# Zea mays LOC100276245, Peroxidase

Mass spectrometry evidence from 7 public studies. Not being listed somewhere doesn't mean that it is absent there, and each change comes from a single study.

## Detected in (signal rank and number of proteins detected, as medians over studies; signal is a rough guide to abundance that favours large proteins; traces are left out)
• root (Zea mays with Herbaspirillum seropedicae); #94 of 1000 (1 study)
• root; #430 of 1000 (4 studies, 170 to 640)
• callus; #720 of 1400 (1 study)

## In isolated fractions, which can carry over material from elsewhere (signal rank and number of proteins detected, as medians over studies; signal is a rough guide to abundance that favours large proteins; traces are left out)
• root apoplast, apoplastic fluid; #310 of 1200 (1 study)

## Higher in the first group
• callus induced from immature embryo (one month) vs immature embryo — callus induced in culture from immature zygotic embryos of maize Tuxpeño VS-535 vs immature zygotic embryos of maize Tuxpeño VS-535 — quantified only in Callus from immature (n=3)